Actin-97 (VIT_08s0007g06520), Vitis vinifera

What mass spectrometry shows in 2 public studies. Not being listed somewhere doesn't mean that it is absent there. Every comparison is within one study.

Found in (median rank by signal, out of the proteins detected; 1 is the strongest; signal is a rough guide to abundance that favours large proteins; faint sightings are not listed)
- leaf petiole (Vitis vinifera with Grapevine red blotch virus): rank 560 of 4000 (1 study)
- leaf petiole: rank 580 of 3900 (1 study)
- berry mesocarp: rank 490 of 1400 (1 study)
- young leaf: rank 680 of 2400 (1 study)
- young leaf (Vitis vinifera with Grapevine red blotch virus): rank 710 of 2400 (1 study)
- leaf (Vitis vinifera with Grapevine red blotch virus): rank 1000 of 3000 (1 study)
- leaf: rank 1100 of 2900 (1 study)